== MIF (Macrophage migration inhibitory factor) in Oryctolagus cuniculus ==

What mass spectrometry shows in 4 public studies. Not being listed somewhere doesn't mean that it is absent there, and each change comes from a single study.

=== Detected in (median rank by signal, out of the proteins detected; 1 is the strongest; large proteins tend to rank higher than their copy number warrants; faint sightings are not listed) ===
• seminal plasma  #210 of 390 (1 study)
• liver  #320 of 800 (2 studies)
• heart left ventricle  #1400 of 4300 (1 study)